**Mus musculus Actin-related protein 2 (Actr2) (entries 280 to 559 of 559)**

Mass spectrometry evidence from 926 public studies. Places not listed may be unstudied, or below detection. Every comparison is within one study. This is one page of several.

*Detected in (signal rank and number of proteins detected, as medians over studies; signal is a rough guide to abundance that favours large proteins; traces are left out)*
- cochlea: no. 430 of 1300 (1 study)
- 2-cell embryo: no. 510 of 1800 (2 studies, 470 to 560)
- gastruloids: no. 850 of 5000 (1 study)
- liver: no. 810 of 4500 (93 studies, middle half 670 to 980)
- bone marrow stromal cells: no. 340 of 800 (1 study)
- neural retina: no. 960 of 6200 (2 studies, 800 to 1100)
- tail tendon: no. 590 of 2300 (1 study)
- 1-cell embryo: no. 550 of 2000 (2 studies, 500 to 610)
- embryonic stem cells: no. 870 of 4900 (26 studies, middle half 750 to 910)
- suprachiasmatic nucleus: no. 480 of 1500 (1 study)
- skeletal muscle endothelial cells: no. 350 of 810 (1 study)
- liver sinusoidal endothelial cells: no. 1000 of 6500 (1 study)
- CGR8 cells: no. 980 of 6000 (1 study)
- back skin: no. 760 of 3600 (1 study)
- pancreatic epithelial cells: no. 920 of 5400 (1 study)
- submandibular gland: no. 780 of 3900 (1 study)
- 4-cell embryo: no. 530 of 1700 (4 studies, 450 to 620)
- LLC cells: no. 940 of 5500 (1 study)
- spermatocytes: no. 1100 of 7000 (1 study)
- lung tumor-derived cells: no. 540 of 1800 (1 study)
- C2C12 myotubes: no. 780 of 3700 (4 studies, 330 to 1400)
- retinal progenitor cells: no. 900 of 4700 (1 study)
- CT26 cells: no. 600 of 2100 (1 study)
- extensor digitorum longus muscle: no. 800 of 3400 (2 studies, 750 to 860)
- abscess interface (Mus musculus with Staphylococcus aureus): no. 650 of 2200 (1 study)
- heart: no. 850 of 3700 (34 studies, middle half 740 to 1100)
- skeletal muscle fibers: no. 580 of 1700 (2 studies, 350 to 810)
- MPC3 cells: no. 720 of 2500 (1 study)
- brown adipose tissue: no. 940 of 4300 (11 studies, middle half 760 to 1000)
- retina: no. 880 of 3800 (14 studies, middle half 700 to 980)
- trachea: no. 530 of 1300 (1 study)
- cardiomyocytes: no. 1100 of 5800 (2 studies, 950 to 1300)
- flexor digitorum brevis muscle: no. 610 of 1700 (1 study)
- ML-1 cells: no. 1300 of 7000 (1 study)
- pancreas: no. 1000 of 4800 (4 studies, 420 to 1400)
- metaphase II oocytes: no. 620 of 1600 (1 study)
- Pfa1 embryonic fibroblasts: no. 670 of 1900 (1 study)
- LSK hematopoietic stem and progenitor cells: no. 600 of 1500 (1 study)
- alveolar type 2 cells: no. 950 of 3700 (1 study)
- NSC-34 cells: no. 1200 of 6300 (1 study)
- testis: no. 1200 of 5500 (8 studies, middle half 1100 to 1300)
- tibialis anterior muscle: no. 720 of 2000 (3 studies, 700 to 740)
- spinal cord neural stem cells: no. 1200 of 5400 (1 study)
- skeletal muscle: no. 940 of 3300 (13 studies, middle half 850 to 1100)
- lacrimal gland: no. 630 of 1500 (1 study)
- forebrain: no. 1100 of 4700 (2 studies, 320 to 1900)
- blood plasma: no. 580 of 1200 (4 studies, 240 to 880)
- muscle: no. 1000 of 3500 (2 studies, 630 to 1400)
- diaphragm: no. 1300 of 6100 (1 study)
- KPK cells: no. 1100 of 3700 (1 study)
- spermatogonia: no. 1400 of 5900 (2 studies, 880 to 1900)
- gastrocnemius muscle: no. 1000 of 3400 (5 studies, 740 to 1500)
- tendon: no. 980 of 3000 (2 studies, 780 to 1200)
- soleus muscle: no. 1200 of 4200 (7 studies, 640 to 1700)
- colon tuft cells: no. 520 of 830 (1 study)
- heart endothelial cells: no. 530 of 820 (1 study)
- hepatocytes: no. 1300 of 5300 (4 studies, 640 to 2000)
- kidney cortex: no. 760 of 1700 (2 studies, 640 to 890)
- GT1-7 cells: no. 1100 of 3700 (1 study)
- heart infarct border zone: no. 1000 of 2900 (1 study)
- KP-1 cells: no. 1200 of 3600 (1 study)
- EpH4 cells: no. 860 of 1800 (1 study)
- primary hepatocytes: no. 1400 of 4900 (2 studies, 1200 to 1700)
- muscle-tendon junction: no. 1300 of 3400 (1 study)
- colon secretory progenitor cells: no. 740 of 1100 (1 study)
- cerebrospinal fluid: no. 960 of 1800 (3 studies, 340 to 1300)
- triceps brachii muscle: no. 1000 of 2000 (1 study)
- quadriceps muscle: no. 1300 of 3100 (3 studies, 1000 to 1500)
- hematopoietic stem cells: no. 930 of 1500 (3 studies, 280 to 1000)
- sperm: no. 1600 of 4200 (3 studies, 1600 to 1800)
- colon enterocytes: no. 960 of 1500 (1 study)
- intestinal crypts: no. 1600 of 4100 (1 study)
- round spermatids: no. 2000 of 6100 (2 studies, 1900 to 2100)
- colon absorptive progenitor cells: no. 1100 of 1600 (1 study)
- colon crypt stem cells: no. 1100 of 1600 (1 study)
- rectus femoris muscle: no. 1500 of 2700 (1 study)
- renal proximal tubule cells: no. 1300 of 2000 (1 study)
- cerebral microvessels: no. 1400 of 2300 (1 study)

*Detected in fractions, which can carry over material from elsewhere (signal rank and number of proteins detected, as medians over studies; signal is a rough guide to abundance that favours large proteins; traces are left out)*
- T-cell blasts, T-cell immunological synaptosomes: no. 41 of 3300 (1 study)
- bone marrow, cytoplasm: no. 80 of 7300 (1 study)
- splenic dendritic cells, plasma membrane: no. 44 of 1400 (1 study)
- C2C12 cells, nucleus: no. 110 of 5800 (1 study)
- cortical neuron neurites, neurites: no. 100 of 4500 (1 study)
- bone marrow neutrophils, neutrophil extracellular traps: no. 110 of 4600 (1 study)
- hippocampus, cytosol: no. 160 of 7800 (1 study)
- bone marrow neutrophils, neutrophil extracellular traps (Mus musculus with SFTS virus): no. 140 of 4200 (1 study)
- bone marrow-derived macrophages, culture medium: no. 86 of 1200 (1 study)
- E0771 LM2 cells, plasma membrane: no. 160 of 3300 (1 study)
- spleen macrophages, culture medium: no. 46 of 280 (1 study)
- embryonic fibroblasts, chromatin gradient fraction 5: no. 67 of 570 (1 study)
- cerebral cortex, cytosol: no. 260 of 8200 (1 study)
- cortical neuron soma, soma: no. 230 of 5800 (1 study)
- hippocampus, soluble fraction: no. 120 of 1500 (1 study)
- embryonic fibroblasts, chromatin gradient fraction 4: no. 140 of 1900 (1 study)
- T cells, extracellular vesicles: no. 80 of 620 (1 study)
- cortical neurons, membranes: no. 140 of 1900 (1 study)
- MH-S cells, extracellular vesicles: no. 220 of 4300 (1 study)
- HCA1 hepatocellular carcinoma cells, extracellular vesicles: no. 82 of 560 (1 study)
- gonadal white adipocytes, culture medium: no. 290 of 6900 (1 study)
- small intestine, extracellular vesicles: no. 110 of 900 (1 study)
- bone marrow c-Kit+ cells, culture medium: no. 120 of 1000 (1 study)
- cerebral cortex, synaptosomes: no. 320 of 6400 (2 studies, 280 to 360)
- bone marrow, membranes: no. 370 of 8500 (1 study)
- brain microvessels, microvascular fragments: no. 400 of 9100 (1 study)
- hippocampus, P2 membrane fraction: no. 230 of 2900 (1 study)
- TKE2 cells, extracellular vesicles: no. 150 of 1200 (1 study)
- RAW264.7 osteoclast-like cells, extracellular vesicles: no. 110 of 610 (1 study)
- cytotoxic T cells, extracellular vesicles: no. 140 of 1100 (2 studies, 100 to 180)
- hippocampus, synaptosomes: no. 280 of 3900 (6 studies, 200 to 710)
- C2C12 cells, cytoplasm: no. 390 of 6900 (1 study)
- cortical cultures, culture medium (Mus musculus with Human alphaherpesvirus 1): no. 240 of 2600 (1 study)
- hippocampus, FACS-sorted mossy fiber synaptosomes: no. 240 of 2400 (1 study)
- cerebral cortex, synaptic fraction: no. 200 of 1700 (1 study)
- Neuro-2a cells, insoluble fraction: no. 140 of 800 (1 study)
- B16-F10 cells, protein aggregates: no. 190 of 1400 (1 study)
- bone marrow-derived macrophages, extracellular vesicles: no. 150 of 830 (1 study)
- liver, extracellular vesicles: no. 190 of 1400 (1 study)
- RAW264.7 cells, culture medium: no. 140 of 680 (1 study)
- macrophages, ribosomes: no. 200 of 1400 (1 study)
- J774 macrophages, light membranes: no. 310 of 3100 (1 study)
- brain, synaptoneurosomes: no. 390 of 4300 (1 study)
- mesothelial cells, cytosol: no. 390 of 4200 (1 study)
- brain endothelial cells, culture medium: no. 280 of 2000 (1 study)
- dermal microvascular endothelial cells, extracellular vesicles: no. 360 of 3300 (1 study)
- brain, membranes: no. 380 of 3700 (4 studies, 240 to 660)
- induced regulatory T cells, cell surface: no. 310 of 2400 (1 study)
- stem cells, chromatin: no. 420 of 4300 (1 study)
- T-cell blasts, exosomes: no. 360 of 3100 (1 study)
- cortical cultures, culture medium: no. 320 of 2500 (1 study)
- hippocampus, synaptic membranes: no. 350 of 2900 (1 study)
- lung, nuclear extract: no. 560 of 7400 (1 study)
- small intestinal epithelial cells, cytosol: no. 460 of 4900 (1 study)
- kidney, extracted fraction: no. 320 of 2300 (1 study)
- brain, synaptosomes: no. 280 of 1800 (1 study)
- pancreatic cancer cells, culture medium: no. 360 of 2800 (1 study)
- 4T1 cells, big extracellular vesicles: no. 170 of 620 (1 study)
- 4T1 cells, extracellular vesicles: no. 220 of 1100 (1 study)
- iKras PDAC cells, OOPS organic phase: no. 350 of 2600 (1 study)
- small intestinal epithelial cells, membranes: no. 550 of 6400 (1 study)
- cerebral cortex, synaptoneurosomes: no. 510 of 5500 (2 studies, 430 to 600)
- embryonic fibroblasts, membranes: no. 420 of 3700 (1 study)
- fibroblasts, culture medium: no. 310 of 1900 (2 studies, 240 to 370)
- Melan-a cells, culture medium: no. 200 of 850 (1 study)
- brain, extracellular vesicles: no. 380 of 2900 (2 studies, 280 to 480)
- placenta, extracellular vesicles: no. 250 of 1200 (1 study)
- liver, post-nuclear supernatant: no. 450 of 3800 (1 study)
- mesothelial cells, membranes: no. 570 of 6000 (1 study)
- synaptosomes: no. 370 of 2300 (2 studies, 360 to 370)
- liver, cytoplasm: no. 620 of 6600 (1 study)
- embryonic stem cells, nucleus: no. 500 of 4200 (3 studies, 400 to 590)
- astrocytes, culture medium: no. 460 of 3400 (1 study)
- cancer-associated fibroblasts, culture medium: no. 460 of 3400 (1 study)
- cerebellum, synaptic membranes: no. 440 of 3000 (1 study)
- brain endothelial cells, extracellular vesicles: no. 560 of 4900 (1 study)
- embryonic fibroblasts, cytoplasm: no. 360 of 2000 (1 study)
- brown adipose tissue, mitochondria: no. 530 of 4300 (1 study)
- Tm1 cells, culture medium: no. 250 of 940 (1 study)
- lung, soluble fraction: no. 360 of 1900 (1 study)
- prefrontal cortex, synaptic membranes: no. 460 of 3100 (1 study)
- striatum, synaptosomes: no. 740 of 7800 (1 study)
- spleen, integral membranes: no. 400 of 2200 (1 study)
- striatum synaptosomes, synaptosomes: no. 420 of 2500 (1 study)
- cortical neurons, axons: no. 290 of 1100 (1 study)
- hepatic stellate cells, membranes: no. 530 of 3900 (1 study)
- striatum, synaptic membranes: no. 450 of 2700 (2 studies, 440 to 460)
- inferior colliculus, synaptosome-enriched P2 fraction: no. 600 of 4700 (1 study)
- embryonic fibroblasts, chromatin gradient fraction 3: no. 280 of 990 (1 study)
- 9091 pancreatic cancer cells, culture medium: no. 470 of 2700 (1 study)
- hepatic stellate cells, cytosol: no. 500 of 3100 (1 study)
- splenic dendritic cells, intracellular compartment: no. 350 of 1500 (1 study)
- frontal cortex, synaptosomes: no. 510 of 3000 (1 study)
- GT1-7 cells, mitochondria: no. 570 of 3400 (1 study)
- reprogrammed hepatocytes, culture medium: no. 400 of 1700 (1 study)
- MC3T3-E1 cells, matrix vesicles: no. 400 of 1600 (1 study)
- pancreas, soluble fraction: no. 630 of 4000 (1 study)
- brain, mitochondria: no. 500 of 2400 (3 studies, 380 to 570)
- lung, extracellular vesicles: no. 540 of 2600 (1 study)
- 8661 pancreatic cancer cells, culture medium: no. 540 of 2600 (1 study)
- embryonic stem cells, cytosol: no. 620 of 3300 (1 study)
- heart, decellularized extracellular matrix: no. 550 of 2600 (1 study)
- SCLC cells, extracellular vesicles: no. 550 of 2300 (1 study)
- heart, mitochondria: no. 520 of 2000 (1 study)
- heart left ventricle, soluble fraction: no. 720 of 3800 (1 study)
- embryonic stem cells, nuclear extract: no. 670 of 3200 (2 studies, 610 to 720)
- lung, insoluble fraction: no. 520 of 2000 (1 study)
- tail tendon, soluble fraction: no. 600 of 2600 (1 study)
- primary hepatocytes, culture medium: no. 660 of 2900 (1 study)
- GT1-7 cells, light organelle pellet: no. 730 of 3500 (1 study)
- kidney, nuclear extract: no. 1100 of 7200 (1 study)
- liver, membranes: no. 790 of 3500 (1 study)
- liver, mitochondria: no. 650 of 2200 (1 study)
- spinal cord, insoluble fraction: no. 870 of 3800 (1 study)
- intestinal organoids, mitochondria: no. 740 of 2700 (1 study)
- retina photoreceptor segments, photoreceptor segments: no. 820 of 3000 (1 study)
- skeletal muscle, soluble fraction: no. 840 of 3100 (1 study)
- heart, membranes: no. 1100 of 4900 (1 study)
- liver, nuclear extract: no. 1300 of 6500 (1 study)
- retina, membranes: no. 1000 of 4200 (1 study)
- retina outer nuclear layer, outer nuclear layer: no. 900 of 3200 (1 study)
- primary myoblasts, cytoplasm: no. 1000 of 3800 (1 study)
- pluripotent stem cells, chromatin: no. 1400 of 5600 (1 study)

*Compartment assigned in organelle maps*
- actin cytoskeleton: kidney, liver, tibialis anterior muscle

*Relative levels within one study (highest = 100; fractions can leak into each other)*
- podocytes 100, mesangial cells 64, glomerular endothelial cells 28
- spleen 100, thymus 52, lung 33, kidney 5
- cultured microglia 100, microglia 45, BV-2 cells 41
- spleen 100, bone marrow 97, brain 75, stomach 68, down to skeletal muscle 17
- paw skin 100, dorsal spinal cord 62, sciatic nerve 44, dorsal root ganglion 33
- fractions of neural stem cells: cytosol 100, whole 53, nucleus 25
- fractions of 4T1 cells: blebbisomes 100, large extracellular vesicles 52, 2800 g pellet 48, small extracellular vesicles 33, down to motile vesicles 28

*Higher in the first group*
- obese vs lean mice, ultracentrifugation-isolated AdEVs, in adipocyte-derived extracellular vesicles from epididymal white adipose tissue of male C57BL/6J mice, isolated by ultracentrifugation: 2× (n=4)
- blastocyst vs full-grown oocyte, in blastocysts from C57BL/6J female x PWK/PhJ male mice, cultured in vitro from 8-cell embryos vs full-grown oocytes of C57BL/6J female mice: 1.6× (n=2)
- LPS (48 h) vs unchallenged, wild type mice, in bronchoalveolar lavage fluid of mice: 3.6×
- LPS (48 h) vs unchallenged, mannose receptor knockout mice, in bronchoalveolar lavage fluid of mice: 4.3×
- 8 weeks high-fat diet vs 8 weeks regular chow, in epididymal visceral white adipose tissue of mice: 2.8× (n=5)
- 4 weeks high-fat diet then 4 weeks chow vs 8 weeks regular chow, in epididymal visceral white adipose tissue of mice: 2.5× (n=5)
- heterozygous Chchd10 mutant knock-in vs wild type, in heart tissue of mice: 1.4× (n=4)
- day 4 neutrophils vs day 0 progenitors, control cells, in neutrophils differentiated from mouse Hoxb8 cells for 4 days vs mouse Hoxb8 cell-derived progenitors, before differentiation: 2.7× (n=3)
- unilateral ureteral obstruction vs sham operation, in kidney of adult mice: 1.9× (n=5)
- K6W-Ub transgenic vs wild type, at postnatal day 1, in whole lenses of postnatal day 1 C57BL/6J mice: 1.3× (n=3)
- NRF1 knockout vs control, in liver of adult C57BL/6 mice: 2.6× (n=12)
- IgE, IL-4 and IL-33 vs untreated, in cultured primary mouse mast cells: 1.5× (n=4)
- postnatal day 15 vs day 10, in oocytes isolated from mouse ovaries: 1.6× (n=6)
- Pkp2 conditional knockout vs control, in right ventricle of mice: 1.5× (n=5)
- skin incision vs sham, in skin of mice: 1.6× (n=3)
- imiquimod with vehicle gel vs vehicle gel only, in back skin of adult mice: 1.9× (n=6)
- 4 weeks vs 1 week of age, in spleen of C57BL/6J mice: 2.1× (n=10)
- human aromatase overexpression (AROM+) vs wild type, in testis of 11-month-old male mice: 2.4× (n=3)

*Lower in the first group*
- LPS + IL-4 stimulation vs naive, in primary B cells from mouse lymph nodes, activated in culture: 1.5× (n=3)
- anti-IgM (40 h) vs naive, in B cells purified from lymph nodes of adult C57BL/6 mice: 1.5× (n=3)
- anti-IgM + anti-CD40 (40 h) vs naive, in B cells purified from lymph nodes of adult C57BL/6 mice: 1.9× (n=3)
- anti-IgM + anti-CD40 + IL-4 (40 h) vs naive, in B cells purified from lymph nodes of adult C57BL/6 mice: 1.9× (n=3)
- anti-IgM + IL-4 (40 h) vs naive, in B cells purified from lymph nodes of adult C57BL/6 mice: 1.8× (n=3)
- L-carnitine vs none, both under mTOR inhibitor for 2 days, in single pre-implantation mouse embryos: 1.5× (n=5)
- CD3/CD28 activation for 48 h vs non-stimulated, empty vector, in primary CD4+ T cells from mice transduced with an empty vector: 1.5× (n=4)
- CD3/CD28 stimulation for 48 h vs not stimulated, Foxk1 knockout, in CD8+ T cells from wild-type mice: 1.6× (n=4)
- neonatal vs normal-hearing adult, in cochleae of male BALB/c mice vs cochleae of adult male BALB/c mice: 2.2× (n=3)
- wild-type C. rodentium-attached cells (6 dpi) vs uninfected, in EpCAM+ colonic epithelial cells sorted from distal colon of C57BL/6 mice: 1.8× (n=3)
- CRM12 C. rodentium-attached cells (6 dpi) vs uninfected, in EpCAM+ colonic epithelial cells sorted from distal colon of C57BL/6 mice: 2× (n=3)
- CYLD-deficient vs wild-type, day 3 of reprogramming, in mouse embryonic fibroblasts and early iPSC colonies during reprogramming with Yamanaka factors: 1.5× (n=3)
- CYLD-deficient vs wild-type, day 4 of reprogramming, in mouse embryonic fibroblasts and early iPSC colonies during reprogramming with Yamanaka factors: 1.9× (n=3)
- high-fat diet-induced obesity vs chow-fed control, in inguinal white adipose tissue of adult male C57BL/6J mice: 2× (n=5)
- wild-type Citrobacter rodentium infection vs uninfected, in intestinal epithelial cells isolated from the colon of mice: 1.4× (n=2)
- DEN-induced tumor vs saline-treated liver, in mitochondria isolated from liver of adult C3H/HeJ mice: 2.7× (n=8)
- DEN-induced tumor vs nontumor tissue of DEN-treated mice, in mitochondria isolated from liver of adult C3H/HeJ mice: 2× (n=9)
- day 21 vs day 7 of osteogenic differentiation, in matrix vesicles isolated from extracellular matrix of MC3T3-E1 mouse osteoblast cultures: 2× (n=3)
- 4F mini-oocytes (day 21) vs in vivo fully grown oocytes, in oocyte-like cells (mini-oocytes) induced in culture from mouse embryonic stem cells vs fully grown oocytes collected from ovaries of mice: 2.2× (n=3)

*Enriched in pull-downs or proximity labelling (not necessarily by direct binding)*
- TurboID-expressing cells vs untransduced cells, both with biotin and PBS, in streptavidin pull-downs of biotinylated proteins from BV-2 mouse microglia expressing TurboID alone vs streptavidin pull-downs of biotinylated proteins from untransduced BV-2 mouse microglia: 3.7× (n=3)
- FLNc d18-21 pull-down vs FLNc d1-3 pull-down, in pull-downs with recombinant human FLNc domains from lysates of differentiated mouse C2 myotubes: 11× (n=5)
- GFP-Eps8 pull-down vs GFP alone, both treated with 50 µM CK-666 for 1 h, in anti-GFP pull-downs from mouse CAD cells: quantified only in Eps8 CK-666 (n=5)
- alpha-adducin pull-down vs control IgG, in co-immunoprecipitates from cultured mouse hippocampal neurons (DIV 20): quantified only in adducin bait (n=2)
- HDAC6 pull-down in wild-type vs HDAC6 knockout cells, both infected with influenza A virus, in anti-HDAC6 pull-downs from mouse fibroblast cells: 8.6× (n=3)
- EGFP-Fis1 pull-down vs EGFP-OMP25 pull-down, in anti-GFP pull-downs from mouse fibroblasts expressing EGFP-tagged bait: 3.4× (n=3)
- p100-AmotL2 BioID vs empty vector BioID, both with biotin, in biotin-treated BioID pull-downs from mouse MS1 endothelial cells: quantified only in p100-AmotL2 (n=3)
- p60-AmotL2 BioID vs empty vector BioID, both with biotin, in biotin-treated BioID pull-downs from mouse MS1 endothelial cells: quantified only in p60-AmotL2 (n=3)
- 3XFLAG-YAP pull-down vs 3XFLAG-Ruby pull-down, in anti-FLAG pull-downs from conditionally immortalized mouse podocytes (hsMPs) expressing 3XFLAG-tagged protein: quantified only in YAP bait (n=5)
- 3XFLAG-TAZ pull-down vs 3XFLAG-Ruby pull-down, in anti-FLAG pull-downs from conditionally immortalized mouse podocytes (hsMPs) expressing 3XFLAG-tagged protein: quantified only in TAZ bait (n=5)

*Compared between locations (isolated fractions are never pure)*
- big EVs vs small EVs, in Mus musculus 4T1 cells: 3.4× higher (n=3)
- MoVes vs large EVs, in extracellular vesicles from mouse 4T1 breast cancer cells: 2.1× lower (n=3)
- brain capillary fraction vs whole brain lysate, in Mus musculus: 2.1× lower (n=4)
- isolated brain endothelial cells vs full brain tissue, in Mus musculus: 1.6× lower (n=4)
- FnBPA5-positive vs FnBPA5-negative regions, in Salmonella-infected cecal mucosa of adult C57BL/6 mice, laser-capture microdissected, day 3 after infection: 6.8× higher (n=4)
- GFP-positive interneurons vs GFP-negative cells, both from sham mice, in Mus musculus: 1.8× lower (n=6)
- dorsal spinal cord vs dorsal root ganglia, in Mus musculus: 1.8× higher (n=6)
- hippocampus vs cerebral cortex, in Mus musculus: 1.6× higher (n=16)
- kidney vs brain, in Mus musculus: 1.5× lower (n=2)
- abscess vs cortex, 4 days post infection, in Mus musculus: 2.6× higher (n=3)
- liver vs brain, in Mus musculus: 1.4× lower (n=2)
- liver vs brain, in Mus musculus: 1.5× lower (n=2)
- lung vs kidney, in Mus musculus: 5.5× higher (n=3)
- lung vs liver, ZT7, in Mus musculus nuclear extract: 1.9× higher (n=3)
- mesangial cells vs endothelial cells, in Mus musculus: 2.2× higher (n=5)
- nucleus vs whole cell input, in mouse neural stem cells: 2.1× lower (n=4)
- nucleus vs cytosol, in mouse neural stem cells: 4× lower (n=4)
- sorted mast cells vs total peritoneal exudate cells, in Mus musculus: 2.4× lower (n=6)
- podocytes vs endothelial cells, in Mus musculus: 3.3× higher (n=5)
- TIS vs parental cell lysate, in Mus musculus T-cell blasts: 9.2× higher (n=3)
- TIS vs parental cell lysate, in Mus musculus T-cell blasts: 2.1× higher (n=3)
- exosomes vs parental cell lysate, in Mus musculus T-cell blasts: 3.2× higher (n=3)
- thymus vs spleen, in Mus musculus: 2.2× lower (n=3)